Equus caballus ACBD3, Acyl-CoA binding domain containing 3

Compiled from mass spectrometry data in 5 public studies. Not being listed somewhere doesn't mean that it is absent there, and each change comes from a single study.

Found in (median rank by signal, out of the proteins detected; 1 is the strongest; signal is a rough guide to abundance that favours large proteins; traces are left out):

* myofibroblasts: #470 of 3200 (1 study)
* articular cartilage: #1500 of 3000 (1 study)
* endometrium: #1300 of 2000 (1 study)
* right atrium: #2200 of 4800 (1 study)
* right ventricle: #2200 of 4600 (1 study)
* left ventricle: #2200 of 4500 (1 study)
* left atrium: #2400 of 4500 (1 study)
* superficial digital flexor tendon: #2600 of 4600 (1 study)
* common digital extensor tendon: #2400 of 3800 (1 study)
* deep digital flexor tendon: #2500 of 3900 (1 study)